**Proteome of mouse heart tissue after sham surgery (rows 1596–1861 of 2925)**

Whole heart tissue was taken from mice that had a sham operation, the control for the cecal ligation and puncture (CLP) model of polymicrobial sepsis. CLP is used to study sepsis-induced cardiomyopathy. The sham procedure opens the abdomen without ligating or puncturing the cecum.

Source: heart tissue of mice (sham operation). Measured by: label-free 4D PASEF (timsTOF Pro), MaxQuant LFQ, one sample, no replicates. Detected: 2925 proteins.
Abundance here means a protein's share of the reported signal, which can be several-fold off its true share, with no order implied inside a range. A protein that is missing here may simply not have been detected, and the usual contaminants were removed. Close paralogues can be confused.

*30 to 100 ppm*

| Symbol | Name |
| --- | --- |
| Aarsd1 | Alanyl-tRNA editing protein Aarsd1 |
| Abcb9 | ABC-type oligopeptide transporter ABCB9 |
| Abce1 | ATP-binding cassette sub-family E member 1 |
| Abhd10 | Palmitoyl-protein thioesterase ABHD10, mitochondrial |
| Acot1 | Acyl-coenzyme A thioesterase 1 |
| Actl6a | Actin-like protein 6A |
| Adrm1 | Proteasomal ubiquitin receptor ADRM1 |
| Agrn | Agrin |
| Aldh3a2 | Aldehyde dehydrogenase family 3 member A2 |
| Anp32e | Acidic leucine-rich nuclear phosphoprotein 32 family member E |
| Ap2s1 | AP-2 complex subunit sigma |
| Apoh | Beta-2-glycoprotein 1 |
| Arcn1 | Coatomer subunit delta |
| Arl1 | ADP-ribosylation factor-like protein 1 |
| Asah1 | Acid ceramidase |
| Atp2b1 | Plasma membrane calcium-transporting ATPase 1 |
| Atp6v1g1 | V-type proton ATPase subunit G 1 |
| Atxn2 | Ataxin-2 |
| Bag6 | Large proline-rich protein BAG6 |
| Bgn | Biglycan |
| Blvra | Biliverdin reductase A |
| Bmp10 | Bone morphogenetic protein 10 |
| C4b | Complement C4-B |
| Ca14 | Carbonic anhydrase 14 |
| Cab39 | Calcium-binding protein 39 |
| Cavin3 | Caveolae-associated protein 3 |
| Ccar1 | Cell division cycle and apoptosis regulator protein 1 |
| Ccdc127 | Coiled-coil domain-containing protein 127 |
| Ccdc47 | PAT complex subunit CCDC47 |
| Ccdc51 | Mitochondrial potassium channel |
| Cd200 | OX-2 membrane glycoprotein |
| Ceacam1 | Cell adhesion molecule CEACAM1 |
| Chmp4b | Charged multivesicular body protein 4b |
| Chordc1 | Cysteine and histidine-rich domain-containing protein 1 |
| Clasp1 | CLIP-associating protein 1 |
| Clptm1 | Putative lipid scramblase CLPTM1 |
| Cnn1 | Calponin-1 |
| Col4a2 | Collagen alpha-2(IV) chain |
| Comtd1 | Catechol O-methyltransferase domain-containing protein 1 |
| Copg2 | Coatomer subunit gamma-2 |
| Coq4 | Ubiquinone biosynthesis protein COQ4 homolog, mitochondrial |
| Coro1b | Coronin-1B |
| Coro1c | Coronin-1C |
| Cpne3 | Copine-3 |
| Ctnna3 | Catenin alpha-3 |
| Ctps1 | CTP synthase 1 |
| Cttn | Src substrate cortactin |
| Cul5 | Cullin-5 |
| Dbnl | Drebrin-like protein |
| Dcps | m7GpppX diphosphatase |
| Dctn1 | Dynactin subunit 1 |
| Ddx19a | ATP-dependent RNA helicase DDX19A |
| Denr | Density-regulated protein |
| Dhrs7 | Dehydrogenase/reductase SDR family member 7 |
| Dhrs7b | Dehydrogenase/reductase SDR family member 7B |
| Diablo | Diablo IAP-binding mitochondrial protein |
| Dnajb11 | DnaJ homolog subfamily B member 11 |
| Dnajc19 | Mitochondrial import inner membrane translocase subunit TIM14 |
| Dnajc5 | DnaJ homolog subfamily C member 5 |
| Dst | Dystonin |
| Echdc1 | Ethylmalonyl-CoA decarboxylase |
| Eif2s2 | Eukaryotic translation initiation factor 2 subunit 2 |
| Eif3k | Eukaryotic translation initiation factor 3 subunit K |
| Eif4e | Eukaryotic translation initiation factor 4E |
| Eif4g1 | Eukaryotic translation initiation factor 4 gamma 1 |
| Emc1 | ER membrane protein complex subunit 1 |
| Emc2 | ER membrane protein complex subunit 2 |
| Emd | Emerin |
| Eml1 | Echinoderm microtubule-associated protein-like 1 |
| Eps15l1 | Epidermal growth factor receptor substrate 15-like 1 |
| Esyt1 | Extended synaptotagmin-1 |
| Etf1 | Eukaryotic peptide chain release factor subunit 1 |
| Fam136a | Protein FAM136A |
| Farsa | Phenylalanine--tRNA ligase alpha subunit |
| Fbxo40 | F-box only protein 40 |
| Fdx1 | Adrenodoxin, mitochondrial |
| Fitm1 | Fat storage-inducing transmembrane protein 1 |
| Fkbp2 | Peptidyl-prolyl cis-trans isomerase FKBP2 |
| Fmc1 | Protein FMC1 homolog |
| Fyco1 | FYVE and coiled-coil domain-containing protein 1 |
| Gcat | 2-amino-3-ketobutyrate coenzyme A ligase, mitochondrial |
| Gfer | FAD-linked sulfhydryl oxidase ALR |
| Glg1 | Golgi apparatus protein 1 |
| Gna11 | Guanine nucleotide-binding protein subunit alpha-11 |
| Gnao1 | Guanine nucleotide-binding protein G(o) subunit alpha |
| Gnaq | Guanine nucleotide-binding protein G(q) subunit alpha |
| Gnpda1 | Glucosamine-6-phosphate deaminase 1 |
| Golga4 | Golgin subfamily A member 4 |
| Grb2 | Growth factor receptor-bound protein 2 |
| Grsf1 | G-rich sequence factor 1 |
| Gsk3a | Glycogen synthase kinase-3 alpha |
| Gsta3/Gsta1 | Glutathione S-transferase A3 |
| Gtpbp1 | GTP-binding protein 1 |
| Guk1 | Guanylate kinase |
| Hars1 | Histidine--tRNA ligase, cytoplasmic |
| Hdhd5 | Haloacid dehalogenase-like hydrolase domain-containing 5 |
| Hmbs | Porphobilinogen deaminase |
| Hras | GTPase HRas |
| Hsbp1 | Heat shock factor-binding protein 1 |
| Hsd11b1 | 11-beta-hydroxysteroid dehydrogenase 1 |
| Hspbp1 | Hsp70-binding protein 1 |
| Ide | Insulin-degrading enzyme |
| Igf2r | Cation-independent mannose-6-phosphate receptor |
| Ilf3 | Interleukin enhancer-binding factor 3 |
| Inmt | Indolethylamine N-methyltransferase |
| Inpp1 | Inositol polyphosphate 1-phosphatase |
| Khsrp | Far upstream element-binding protein 2 |
| Lancl1 | Glutathione S-transferase LANCL1 |
| Lasp1 | LIM and SH3 domain protein 1 |
| Ldhd | Probable D-lactate dehydrogenase, mitochondrial |
| Lnpk | Endoplasmic reticulum junction formation protein lunapark |
| Lpcat3 | Lysophospholipid acyltransferase 5 |
| Lrpap1 | Alpha-2-macroglobulin receptor-associated protein |
| Lrrc59 | Leucine-rich repeat-containing protein 59 |
| Magohb/Magoh | Protein mago nashi homolog 2 |
| Maip1 | m-AAA protease-interacting protein 1, mitochondrial |
| Map2k4 | Dual specificity mitogen-activated protein kinase kinase 4 |
| Map3k20 | Mitogen-activated protein kinase kinase kinase 20 |
| Mapk12 | Mitogen-activated protein kinase 12 |
| Mapk3 | Mitogen-activated protein kinase 3 |
| Mars2 | Methionine--tRNA ligase, mitochondrial |
| Mat2b | Methionine adenosyltransferase 2 subunit beta |
| Mcam | Cell surface glycoprotein MUC18 |
| Mfap5 | Microfibrillar-associated protein 5 |
| Mob1a/Mob1b | MOB kinase activator 1A |
| Mpst | 3-mercaptopyruvate sulfurtransferase |
| Mrc1 | Macrophage mannose receptor 1 |
| Mrpl18 | Large ribosomal subunit protein uL18m |
| Mrpl19 | Large ribosomal subunit protein bL19m |
| Mrpl22 | Large ribosomal subunit protein uL22m |
| Mrpl3 | Large ribosomal subunit protein uL3m |
| Mrpl32 | Large ribosomal subunit protein bL32m |
| Mrpl4 | Large ribosomal subunit protein uL4m |
| Mrpl47 | Large ribosomal subunit protein uL29m |
| Mrpl53 | Large ribosomal subunit protein mL53 |
| Mrps16 | Small ribosomal subunit protein bS16m |
| Mrps18a | Large ribosomal subunit protein mL66 |
| Mrps23 | Small ribosomal subunit protein mS23 |
| Mrps25 | Small ribosomal subunit protein mS25 |
| Mrps28 | Small ribosomal subunit protein bS1m |
| Mrps5 | Small ribosomal subunit protein uS5m |
| Mrps9 | Small ribosomal subunit protein uS9m |
| Msrb3 | Methionine-R-sulfoxide reductase B3, mitochondrial |
| Mtarc2 | Mitochondrial amidoxime reducing component 2 |
| Mtdh | Protein LYRIC |
| Mtfr1l | Mitochondrial fission regulator 1-like |
| Mybphl | Myosin-binding protein H-like |
| Myo18a | Unconventional myosin-XVIIIa |
| Naa15 | N-alpha-acetyltransferase 15, NatA auxiliary subunit |
| Naprt | Nicotinate phosphoribosyltransferase |
| Nars2 | Asparaginyl-tRNA synthetase |
| Ndufaf7 | Protein arginine methyltransferase NDUFAF7, mitochondrial |
| Nlrx1 | NLR family member X1 |
| Nploc4 | Nuclear protein localization protein 4 homolog |
| Nsf | Vesicle-fusing ATPase |
| Nt5c2 | Cytosolic purine 5'-nucleotidase |
| Nucb1 | Nucleobindin-1 |
| Nudc | Nuclear migration protein nudC |
| Nudt13 | NAD(P)H pyrophosphatase NUDT13, mitochondrial |
| Nudt3 | Diphosphoinositol polyphosphate phosphohydrolase 1 |
| Nudt6 | Nucleoside diphosphate-linked moiety X motif 6 |
| Orm1 | Alpha-1-acid glycoprotein 1 |
| Osbpl1a | Oxysterol-binding protein-related protein 1 |
| Oxa1l | Mitochondrial inner membrane protein OXA1L |
| Pcyox1 | Prenylcysteine oxidase 1 |
| Pecam1 | Platelet endothelial cell adhesion molecule |
| Pepd | Xaa-Pro dipeptidase |
| Pfdn5 | Prefoldin subunit 5 |
| Pfkfb2 | 6-phosphofructo-2-kinase/fructose-2,6-bisphosphatase 2 |
| Pgrmc2 | Membrane-associated progesterone receptor component 2 |
| Phyhd1 | Phytanoyl-CoA dioxygenase domain-containing protein 1 |
| Pi4ka | Phosphatidylinositol 4-kinase alpha |
| Plpp3 | Phospholipid phosphatase 3 |
| Pls3 | Plastin-3 |
| Poldip2 | Polymerase delta-interacting protein 2 |
| Pon3 | Serum paraoxonase/lactonase 3 |
| Ppox | Protoporphyrinogen oxidase |
| Ppp1ca | Serine/threonine-protein phosphatase PP1-alpha catalytic subunit |
| Ppp3r1 | Calcineurin subunit B type 1 |
| Prkaa2 | 5'-AMP-activated protein kinase catalytic subunit alpha-2 |
| Prmt1 | Protein arginine N-methyltransferase 1 |
| Prnp | Major prion protein |
| Prodh | Proline dehydrogenase 1, mitochondrial |
| Prps1 | Ribose-phosphate pyrophosphokinase 1 |
| Prxl2a | Peroxiredoxin-like 2A |
| Psmd5 | 26S proteasome non-ATPase regulatory subunit 5 |
| Psme2 | Proteasome activator complex subunit 2 |
| Purb | Transcriptional regulator protein Pur-beta |
| Pycard | Apoptosis-associated speck-like protein containing a CARD |
| Q8WUR0 | Protein C19orf12 homolog |
| Qki | KH domain-containing RNA-binding protein QKI |
| Rab11fip5 | Rab11 family-interacting protein 5 |
| Rab12 | Ras-related protein Rab-12 |
| Rab3ip | Rab-3A-interacting protein |
| Rala | Ras-related protein Ral-A |
| Ranbp1 | Ran-specific GTPase-activating protein |
| Rasip1 | Ras-interacting protein 1 |
| Rbm24/Rbm38 | RNA-binding protein 24 |
| Rdh14 | Retinol dehydrogenase 14 |
| Rmdn3 | Regulator of microtubule dynamics protein 3 |
| Rpl38 | Large ribosomal subunit protein eL38 |
| Rrad | GTP-binding protein RAD |
| S100a8 | Protein S100-A8 |
| Safb | Scaffold attachment factor B1 |
| Sar1a | Small COPII coat GTPase SAR1A |
| Sars1 | Serine--tRNA ligase, cytoplasmic |
| Scamp1 | Secretory carrier-associated membrane protein 1 |
| Scamp2 | Secretory carrier-associated membrane protein 2 |
| Scamp3 | Secretory carrier-associated membrane protein 3 |
| Sec31a | Protein transport protein Sec31A |
| Septin8 | Septin-8 |
| Serpinf2 | Alpha-2-antiplasmin |
| Set | Protein SET |
| Sgta | Small glutamine-rich tetratricopeptide repeat-containing protein alpha |
| Sik3 | Serine/threonine-protein kinase SIK3 |
| Smc1a | Structural maintenance of chromosomes protein 1A |
| Smpd2 | Sphingomyelin phosphodiesterase 2 |
| Snrnp200 | U5 small nuclear ribonucleoprotein 200 kDa helicase |
| Snrpb/Snrpn | Small nuclear ribonucleoprotein-associated protein B |
| Snx2 | Sorting nexin-2 |
| Sorbs3 | Vinexin |
| Spag9 | C-Jun-amino-terminal kinase-interacting protein 4 |
| Srp14 | Signal recognition particle 14 kDa protein |
| Srsf5 | Serine/arginine-rich splicing factor 5 |
| Stat5b | Signal transducer and activator of transcription 5B |
| Strn3 | Striatin-3 |
| Stx12 | Syntaxin-12 |
| Stx7 | Syntaxin-7 |
| Stx8 | Syntaxin-8 |
| Sugt1 | Protein SGT1 homolog |
| Tbca | Tubulin-specific chaperone A |
| Tefm | Transcription elongation factor, mitochondrial |
| Them4 | Acyl-coenzyme A thioesterase THEM4 |
| Timm17a | Mitochondrial import inner membrane translocase subunit Tim17-A |
| Timm17b | Mitochondrial import inner membrane translocase subunit Tim17-B |
| Timm29 | Mitochondrial import inner membrane translocase subunit Tim29 |
| Tmed4 | Transmembrane emp24 domain-containing protein 4 |
| Tmem177 | Transmembrane protein 177 |
| Tmem186 | Transmembrane protein 186 |
| Tmx2 | Thioredoxin-related transmembrane protein 2 |
| Tmx3 | Protein disulfide-isomerase TMX3 |
| Tmx4 | Thioredoxin-related transmembrane protein 4 |
| Tnpo1 | Transportin-1 |
| Tomm5 | Mitochondrial import receptor subunit TOM5 homolog |
| Tra2b | Transformer-2 protein homolog beta |
| Trdn | Triadin |
| Trim28 | Transcription intermediary factor 1-beta |
| Tsn | Translin |
| Twf1 | Twinfilin-1 |
| U2af2 | Splicing factor U2AF 65 kDa subunit |
| Uba5 | Ubiquitin-like modifier-activating enzyme 5 |
| Ubap2l | Ubiquitin-associated protein 2-like |
| Ubqln2 | Ubiquilin-2 |
| Ubxn4 | UBX domain-containing protein 4 |
| Uchl1 | Ubiquitin carboxyl-terminal hydrolase isozyme L1 |
| Ufd1 | Ubiquitin recognition factor in ER-associated degradation protein 1 |
| Upf1 | Regulator of nonsense transcripts 1 |
| Uqcc1 | Ubiquinol-cytochrome c reductase complex assembly factor 1 |
| Uqcc3 | Ubiquinol-cytochrome-c reductase complex assembly factor 3 |
| Uso1 | General vesicular transport factor p115 |
| Usp9x | Ubiquitin carboxyl-terminal hydrolase 9X |
| Vat1 | Synaptic vesicle membrane protein VAT-1 homolog |
| Vps25 | Vacuolar protein-sorting-associated protein 25 |
| Vtn | Vitronectin |
| Yme1l1 | ATP-dependent zinc metalloprotease YME1L1 |
| Zyx | Zyxin |